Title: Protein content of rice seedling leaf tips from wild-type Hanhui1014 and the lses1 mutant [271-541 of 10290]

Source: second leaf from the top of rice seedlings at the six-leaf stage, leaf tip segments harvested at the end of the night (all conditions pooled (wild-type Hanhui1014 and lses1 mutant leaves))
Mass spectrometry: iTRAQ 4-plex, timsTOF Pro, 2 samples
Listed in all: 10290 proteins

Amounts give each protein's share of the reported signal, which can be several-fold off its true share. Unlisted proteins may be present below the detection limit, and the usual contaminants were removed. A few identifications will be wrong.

271. OsI_35277 – Fructose-bisphosphate aldolase; 0.065%
272. A0A1L2JN36 – Fructose-bisphosphate aldolase; 0.065%
273. A0A0E0IYS5 – Fructose-bisphosphate aldolase; 0.065%
274. atpH – ATP synthase subunit c, chloroplastic; 0.065%
275. Q53QR8 – Phosphoglucomutase/phosphomannomutase C-terminal domain putative; 0.065%
276. LOC_Os10g11140 – Os10g0189100 protein; 0.065%
277. GSA – Glutamate-1-semialdehyde 2,1-aminomutase, chloroplastic; 0.064%
278. A0A0E0IF06 – Glutamate-1-semialdehyde 2,1-aminomutase, chloroplastic; 0.064%
279. OsI_29348 – Chlorophyll a-b binding protein chloroplastic; 0.064%
280. OsI_29351 – Chlorophyll a-b binding protein chloroplastic; 0.064%
281. Os08g0435900 – Chlorophyll a-b binding protein chloroplastic; 0.064%
282. A0A0E0ICB1 – Chlorophyll a-b binding protein chloroplastic; 0.064%
283. DHAR2 – Probable glutathione S-transferase DHAR2, chloroplastic; 0.064%
284. A0A0E0FY83 – Uncharacterized protein; 0.064%
285. A0A0E0FY84 – Uncharacterized protein; 0.064%
286. OsI_05010 – Uncharacterized protein; 0.064%
287. Os01g0926300 – Os01g0926300 protein; 0.064%
288. A0A0E0ISN2 – Rubisco accumulation factor 1 C-terminal domain-containing protein; 0.061%
289. OsI_22693 – peptidylprolyl isomerase; 0.061%
290. Os06g0308000 – Os06g0308000 protein; 0.061%
291. OsI_26503 – PPIase cyclophilin-type domain-containing protein; 0.06%
292. A0A0E0IUV7 – Thylakoid lumenal 17.4 kDa protein, chloroplastic; 0.06%
293. OsI_34214 – Uncharacterized protein; 0.06%
294. Os10g0502000 – Os10g0502000 protein; 0.06%
295. OsJ_30388 – NADP-dependent oxidoreductase domain-containing protein; 0.06%
296. OsI_32438 – NADP-dependent oxidoreductase domain-containing protein; 0.06%
297. OsI_24384 – Delta-aminolevulinic acid dehydratase; 0.059%
298. psbE – Cytochrome b559 subunit alpha; 0.059%
299. A0A0E0HXN6 – methylmalonate-semialdehyde dehydrogenase (CoA acylating); 0.057%
300. OsJ_23385 – methylmalonate-semialdehyde dehydrogenase (CoA acylating); 0.057%
301. Os07g0188800 – Methylmalonate semi-aldehyde dehydrogenase; 0.057%
302. Os03g0278900 – ATP synthase B chain chloroplast putative expressed; 0.057%
303. A0A0E0FLV9 – ATP synthase subunit b', chloroplastic; 0.057%
304. OsI_11006 – Uncharacterized protein; 0.057%
305. Os05g0503300 – Os05g0503300 protein; 0.057%
306. A0A0E0HGI9 – assimilatory sulfite reductase (ferredoxin); 0.057%
307. OsI_20527 – assimilatory sulfite reductase (ferredoxin); 0.057%
308. OsI_04777 – Rhodanese domain-containing protein; 0.055%
309. G6PGH1 – 6-phosphogluconate dehydrogenase, decarboxylating 1; 0.055%
310. A0A0E0HJT5 – 6-phosphogluconate dehydrogenase decarboxylating; 0.055%
311. LOC_Os06g02144.1 – 6-phosphogluconate dehydrogenase decarboxylating; 0.055%
312. P0528E04.36-1 – Chaperonin; 0.055%
313. A0A0E0HM60 – 20 kDa chaperonin, chloroplastic; 0.055%
314. P0652A05.9-1 – Os06g0594100 protein; 0.055%
315. OsI_23569 – 3-hydroxyisobutyryl-CoA hydrolase; 0.055%
316. OJ1150_A11.19-2 – Os08g0557100 protein; 0.055%
317. A0A0E0IFQ7 – RRM domain-containing protein; 0.055%
318. OsI_30233 – RRM domain-containing protein; 0.055%
319. A0A0E0G1X1 – Porphobilinogen deaminase, chloroplastic; 0.054%
320. HEMC – Porphobilinogen deaminase, chloroplastic; 0.054%
321. OsI_30161 – L-ascorbate peroxidase; 0.054%
322. APX4 – Probable L-ascorbate peroxidase 4, peroxisomal; 0.054%
323. A0A0E0IFH6 – L-ascorbate peroxidase; 0.054%
324. A0A0E0J1D9 – Mitochondrial carrier protein; 0.054%
325. OsI_35959 – Uncharacterized protein; 0.054%
326. Os11g0432400 – 2-oxoglutarate/malate translocator (Clone OMT103) mitochondrial membrane-proso millet; 0.054%
327. RPE – Ribulose-phosphate 3-epimerase, chloroplastic; 0.054%
328. OsI_10180 – Ribulose-phosphate 3-epimerase; 0.054%
329. OsI_10505 – mitochondrial processing peptidase; 0.053%
330. A0A0E0GIX1 – mitochondrial processing peptidase; 0.053%
331. OsI_29484 – Germin-like protein; 0.053%
332. A0A0E0ICZ8 – Germin-like protein; 0.053%
333. GER5 – Germin-like protein 8-14; 0.053%
334. A0A1B0SZS5 – Disproportionating enzyme; 0.053%
335. DPE2 – 4-alpha-glucanotransferase DPE2; 0.053%
336. OsI_27219 – 4-alpha-glucanotransferase; 0.053%
337. OsJ_25466 – 4-alpha-glucanotransferase; 0.053%
338. A0A0E0H7V8 – Glucose-1-phosphate adenylyltransferase; 0.053%
339. OsI_28901 – Glucose-1-phosphate adenylyltransferase; 0.053%
340. AGPS2 – Glucose-1-phosphate adenylyltransferase small subunit 2, chloroplastic/amyloplastic/cytosolic; 0.053%
341. OsI_38125 – Photosystem I reaction center subunit XI, chloroplastic; 0.053%
342. LOC_Os12g23200 – Os12g0420400 protein; 0.053%
343. A0A0E0FQ26 – Photosystem I reaction center subunit XI, chloroplastic; 0.053%
344. OsI_38129 – Photosystem I reaction center subunit XI, chloroplastic; 0.053%
345. A0A0E0GJZ6 – Succinate dehydrogenase [ubiquinone] flavoprotein subunit mitochondrial; 0.053%
346. SDH1 – Succinate dehydrogenase [ubiquinone] flavoprotein subunit, mitochondrial; 0.053%
347. OsJ_23002 – succinate dehydrogenase; 0.053%
348. OsI_24801 – Succinate dehydrogenase [ubiquinone] flavoprotein subunit mitochondrial; 0.053%
349. OsI_10133 – Glutathione reductase; 0.052%
350. OJ1607A12.5 – Glutathione reductase; 0.052%
351. OsI_13198 – Plastid lipid-associated protein/fibrillin conserved domain-containing protein; 0.052%
352. A0A0E0GSH3 – Plastid lipid-associated protein/fibrillin conserved domain-containing protein; 0.052%
353. OsI_30091 – Peptidylprolyl isomerase; 0.052%
354. Os08g0541400 – Peptidylprolyl isomerase; 0.052%
355. A0A0E0FUX9 – phosphoglycerate mutase (2,3-diphosphoglycerate-independent); 0.052%
356. OsI_04213 – phosphoglycerate mutase (2,3-diphosphoglycerate-independent); 0.052%
357. OsJ_32480 – peptide-methionine (S)-S-oxide reductase; 0.052%
358. A0A0E0IWK2 – peptide-methionine (S)-S-oxide reductase; 0.052%
359. MSRA4 – Peptide methionine sulfoxide reductase A4, chloroplastic; 0.052%
360. OsI_34669 – peptide-methionine (S)-S-oxide reductase; 0.052%
361. OSJNBa0027P10.3 – Putative peptide methionine sulfoxide reductase; 0.052%
362. A0A0E0FNB1 – Carbamoyl phosphate synthase arginine-specific large chain, chloroplastic; 0.051%
363. CARB – Carbamoyl phosphate synthase arginine-specific large chain, chloroplastic; 0.051%
364. OsI_32329 – C2 NT-type domain-containing protein; 0.051%
365. OsI_36309 – Alpha-mannosidase; 0.051%
366. OJ1191_A10.119 – Peptidylprolyl isomerase; 0.05%
367. CLPC2 – Chaperone protein ClpC2, chloroplastic; 0.049%
368. A0A0E0GRB5 – Clp R domain-containing protein; 0.049%
369. OsI_37876 – Uncharacterized protein; 0.049%
370. A0A0E0II09 – Chlorophyll a-b binding protein chloroplastic; 0.049%
371. OsI_30987 – Chlorophyll a-b binding protein chloroplastic; 0.049%
372. A0A1L2JKJ9 – Chlorophyll a-b binding protein chloroplastic; 0.049%
373. CAB1R – Chlorophyll a-b binding protein 1, chloroplastic; 0.049%
374. A0A0E0HM56 – thioredoxin-dependent peroxiredoxin; 0.048%
375. OsI_03110 – Isocitrate dehydrogenase; 0.048%
376. Q9XGU8 – Isocitrate dehydrogenase; 0.048%
377. A0A0E0FQE3 – Isocitrate dehydrogenase; 0.048%
378. Os01g0654500 – Isocitrate dehydrogenase; 0.048%
379. OsI_10093 – Uncharacterized protein; 0.048%
380. A0A0E0GH13 – Photosynthetic NDH subunit of subcomplex B 2, chloroplastic; 0.048%
381. LOC_Os03g34040 – Os03g0452300 protein; 0.048%
382. A0A0E0GGH3 – Small ribosomal subunit protein uS5c; 0.048%
383. OsI_12226 – Small ribosomal subunit protein uS5c; 0.048%
384. OsI_34428 – Glutathione S-transferase; 0.048%
385. A0A0E0HIC8 – Glutathione S-transferase; 0.048%
386. Os10g0530400 – Glutathione S-transferase GSTU6 putative expressed; 0.048%
387. Os10g0461100 – Os10g0461100 protein; 0.048%
388. LOC_Os10g32348 – Os10g0461100 protein; 0.048%
389. Os08g0347500 – Os08g0347500 protein; 0.048%
390. OsJ_07636 – ATP-dependent Clp protease proteolytic subunit; 0.048%
391. OsI_08189 – ATP-dependent Clp protease proteolytic subunit; 0.048%
392. Os02g0634500 – ATP-dependent Clp protease proteolytic subunit; 0.048%
393. A0A0E0GA51 – ATP-dependent Clp protease proteolytic subunit; 0.048%
394. OsI_11307 – Small ribosomal subunit protein bS1c; 0.048%
395. A0A0E0GLK9 – Small ribosomal subunit protein bS1c; 0.048%
396. LOC_Os03g20100 – 30S ribosomal protein S1 chloroplast putative expressed; 0.048%
397. Os03g0315800 – Os03g0315800 protein; 0.048%
398. A0A218KL41 – Photosystem II 10K protein; 0.047%
399. OsJ_26372 – Photosystem II 10 kDa polypeptide, chloroplastic; 0.047%
400. P93443 – Photosystem II 10 kDa polypeptide; 0.047%
401. OsI_28175 – Photosystem II 10 kDa polypeptide, chloroplastic; 0.047%
402. A0A0E0I886 – Photosystem II 10 kDa polypeptide, chloroplastic; 0.047%
403. A6MZV5 – Photosystem ii 10 kDa polypeptide; 0.047%
404. Os08g0200300 – Os08g0200300 protein; 0.047%
405. OsI_34429 – glutathione transferase; 0.047%
406. A0A0E0HIC7 – glutathione transferase; 0.047%
407. OsJ_32244 – glutathione transferase; 0.047%
408. LOC_Os10g38710 – Glutathione S-transferase GSTU6 putative expressed; 0.047%
409. A0A0E0FR17 – Zeta-carotene desaturase; 0.047%
410. A0A0E0FVU1 – Alpha-1 4 glucan phosphorylase; 0.046%
411. OsI_04460 – Alpha-1 4 glucan phosphorylase; 0.046%
412. OsI_08794 – Rhodanese domain-containing protein; 0.046%
413. Os02g0729400 – Extracellular calcium sensing receptor; 0.046%
414. Os01g0682500 – Os01g0682500 protein; 0.046%
415. OsI_03288 – Uncharacterized protein; 0.046%
416. Os05g0116000 – Os05g0116000 protein; 0.046%
417. OsI_18204 – Cupin type-1 domain-containing protein; 0.046%
418. OsJ_16892 – Cupin type-1 domain-containing protein; 0.046%
419. OsI_18214 – Cupin type-1 domain-containing protein; 0.046%
420. A0A0E0H8N6 – Cupin type-1 domain-containing protein; 0.046%
421. OsI_11183 – Aminotransferase class I/classII large domain-containing protein; 0.045%
422. A0A0E0GED2 – Aminotransferase class I/classII large domain-containing protein; 0.045%
423. OsI_01001 – Uncharacterized protein; 0.045%
424. OsI_35659 – Rieske domain-containing protein; 0.045%
425. A0A0E0J058 – Rieske domain-containing protein; 0.045%
426. LOC_Os11g13850 – Os11g0242400 protein; 0.045%
427. MDAR3 – Monodehydroascorbate reductase 3, cytosolic; 0.045%
428. Os06g0486800 – Formate dehydrogenase 1, mitochondrial; 0.045%
429. OsI_23019 – Formate dehydrogenase mitochondrial; 0.045%
430. A0A0E0HR54 – Formate dehydrogenase mitochondrial; 0.045%
431. Os02g0643500 – Os02g0643500 protein; 0.044%
432. A0A0E0GAC9 – Uncharacterized protein; 0.044%
433. OsI_08249 – Uncharacterized protein; 0.044%
434. A0A0E0FI37 – cinnamyl-alcohol dehydrogenase; 0.044%
435. A0A0E0HE50 – Dienelactone hydrolase domain-containing protein; 0.044%
436. A0A0E0HE49 – Dienelactone hydrolase domain-containing protein; 0.044%
437. A0A0E0IY89 – Aminopeptidase; 0.044%
438. CPX – Oxygen-dependent coproporphyrinogen-III oxidase, chloroplastic; 0.044%
439. A0A0E0H5U1 – Oxygen-dependent coproporphyrinogen-III oxidase, chloroplastic; 0.044%
440. OSIGBa0152L12.9 – OSIGBa0152L12.9 protein; 0.044%
441. A0A0E0H5U0 – Oxygen-dependent coproporphyrinogen-III oxidase, chloroplastic; 0.044%
442. OsI_17346 – Oxygen-dependent coproporphyrinogen-III oxidase, chloroplastic; 0.044%
443. A0A0E0HXB4 – ribose-5-phosphate isomerase; 0.044%
444. OsI_25096 – ribose-5-phosphate isomerase; 0.044%
445. P0534H07.29-1 – Os07g0176900 protein; 0.044%
446. A0A0E0HKE7 – Magnesium-protoporphyrin IX methyltransferase C-terminal domain-containing protein; 0.044%
447. 134P10.4 – Putative S-adenosyl-L-methionine Mg-protoporphyrin IX methyltransferase; 0.044%
448. Os02g0117100 – Os02g0117100 protein; 0.043%
449. A0A0E0G053 – DUF1995 domain-containing protein; 0.043%
450. OsI_05588 – DUF1995 domain-containing protein; 0.043%
451. A0A0E0IGI3 – Plastid lipid-associated protein/fibrillin conserved domain-containing protein; 0.043%
452. OsJ_28458 – Plastid lipid-associated protein/fibrillin conserved domain-containing protein; 0.043%
453. PAP2 – Probable plastid-lipid-associated protein 2, chloroplastic; 0.043%
454. OsI_30469 – Plastid lipid-associated protein/fibrillin conserved domain-containing protein; 0.043%
455. GBSSII – Starch synthase chloroplastic/amyloplastic; 0.043%
456. Os04g0435700 – OSJNBa0006B20.1 protein; 0.043%
457. OsI_15977 – RCC1-like domain-containing protein; 0.043%
458. OsI_09127 – Uncharacterized protein; 0.043%
459. A0A0E0GDH3 – Heat shock 70 kDa protein, mitochondrial; 0.043%
460. Os02g0774300 – Os02g0774300 protein; 0.043%
461. OsI_19898 – UPF0603 protein OsI_019212, chloroplastic; 0.043%
462. A0A0E0HE70 – TPM domain-containing protein; 0.043%
463. Os05g0401100 – UPF0603 protein Os05g0401100, chloroplastic; 0.043%
464. A0A0E0GVM8 – Chalcone-flavonone isomerase family protein; 0.043%
465. CHI – Chalcone--flavanone isomerase; 0.043%
466. THI1 – Thiamine thiazole synthase, chloroplastic; 0.043%
467. DR8 – Thiamine thiazole synthase chloroplastic; 0.043%
468. A0A0E0FVA1 – Uncharacterized protein; 0.042%
469. OsI_04296 – Uncharacterized protein; 0.042%
470. Os01g0830000 – ABC transporter subunit-like; 0.042%
471. A0A0E0HSE5 – Lactoylglutathione lyase; 0.042%
472. OsJ_17937 – Lactoylglutathione lyase; 0.042%
473. OsI_19332 – Lactoylglutathione lyase; 0.042%
474. A0A0E0FH59 – Uncharacterized protein; 0.042%
475. FRK2 – Fructokinase-2; 0.042%
476. A0A0E0I6J4 – fructokinase; 0.042%
477. OsI_08047 – Lipocalin/cytosolic fatty-acid binding domain-containing protein; 0.042%
478. A0A0E0G9S8 – Lipocalin/cytosolic fatty-acid binding domain-containing protein; 0.042%
479. Os02g0612900 – Os02g0612900 protein; 0.042%
480. A0A0E0FPL9 – NADP-dependent oxidoreductase domain-containing protein; 0.042%
481. OsI_02879 – NADP-dependent oxidoreductase domain-containing protein; 0.042%
482. Os01g0618100 – Os01g0618100 protein; 0.042%
483. Os11g0150100 – Os11g0150100 protein; 0.041%
484. GRC2 – Glutathione reductase, cytosolic; 0.041%
485. rpl23 – Glutathione reductase; 0.041%
486. OsJ_10876 – NAD(P)-binding domain-containing protein; 0.041%
487. A0A0E0GMJ1 – NAD(P)-binding domain-containing protein; 0.041%
488. LOC_Os03g23980 – NAD dependent epimerase/dehydratase family protein expressed; 0.041%
489. OsI_11606 – NAD(P)-binding domain-containing protein; 0.041%
490. Q7FV25 – Vacuolar ATPase B subunit; 0.04%
491. V-ATPase – Os06g0568200 protein; 0.04%
492. OsJ_21740 – Vacuolar proton pump subunit B; 0.04%
493. OsI_23416 – Vacuolar proton pump subunit B; 0.04%
494. A0A0E0HSR1 – Vacuolar proton pump subunit B; 0.04%
495. Q076Q8 – Oryzain alpha chain; 0.04%
496. A0A0E0H6P6 – Oryzain alpha chain; 0.04%
497. OsJ_16426 – Oryzain alpha chain; 0.04%
498. Os04g0650000 – Oryzain alpha chain; 0.04%
499. OsI_17694 – Oryzain alpha chain; 0.04%
500. OsI_23231 – DJ-1/PfpI domain-containing protein; 0.04%
501. Os02g0169900 – Inositol-1-monophosphatase; 0.039%
502. OsI_06021 – Inositol-1-monophosphatase; 0.039%
503. Q84P58 – Adenosine kinase-like protein; 0.039%
504. Os02g0625500 – Os02g0625500 protein; 0.039%
505. A0A0E0G9X9 – Adenosine kinase; 0.039%
506. B1215B07.34 – Putative adenosine kinase; 0.039%
507. A0A0E0GIE5 – Mitochondrial outer membrane protein porin 5; 0.039%
508. OsI_10423 – Mitochondrial outer membrane protein porin 5; 0.039%
509. VDAC5 – Mitochondrial outer membrane protein porin 5; 0.039%
510. A0A0E0GLJ2 – Adenylosuccinate lyase; 0.039%
511. Os03g0313600 – Adenylosuccinate lyase; 0.039%
512. OsI_11289 – Adenylosuccinate lyase; 0.039%
513. OsI_22356 – Alanine--tRNA ligase, chloroplastic/mitochondrial; 0.039%
514. Os06g0245800 – Alanine--tRNA ligase, chloroplastic/mitochondrial; 0.039%
515. A0A0E0HNE8 – Probable alanine--tRNA ligase chloroplastic; 0.039%
516. A0A0E0HI44 – Photosystem I reaction center subunit VI; 0.039%
517. PSAH – Photosystem I reaction center subunit VI, chloroplastic; 0.039%
518. NDKR – Nucleoside diphosphate kinase 1; 0.038%
519. A0A0E0IBH0 – Nucleoside diphosphate kinase; 0.038%
520. OJ1119_A01.23-1 – Os02g0822600 protein; 0.038%
521. OsI_14253 – Uncharacterized protein; 0.038%
522. OsI_22272 – fructokinase; 0.038%
523. A0A0E0HN25 – fructokinase; 0.038%
524. Os06g0232200 – Os06g0232200 protein; 0.038%
525. A0A0E0H692 – Lipocalin/cytosolic fatty-acid binding domain-containing protein; 0.038%
526. Os04g0626400 – Os04g0626400 protein; 0.038%
527. OSIGBa0148A10.12 – OSIGBa0148A10.12 protein; 0.038%
528. A0A0E0H691 – Lipocalin/cytosolic fatty-acid binding domain-containing protein; 0.038%
529. Os08g0109300 – Probable adenylate kinase 2, chloroplastic; 0.038%
530. A0A0E0I6F1 – adenylate kinase; 0.038%
531. OsI_27547 – adenylate kinase; 0.038%
532. P0575F10.3 – Os02g0122500 protein; 0.037%
533. OsI_00727 – Uncharacterized protein; 0.037%
534. A0A0E0I5G2 – Xylose isomerase; 0.037%
535. OsJ_25511 – Xylose isomerase; 0.037%
536. OsI_27268 – Xylose isomerase; 0.037%
537. P0625E02.119 – Xylose isomerase; 0.037%
538. A0A0E0HVF2 – Endoplasmin homolog; 0.036%
539. Os06g0716700 – Os06g0716700 protein; 0.036%
540. OsJ_22671 – Endoplasmin homolog; 0.036%
541. OJ1540_H01.1 – Heat shock protein 90; 0.036%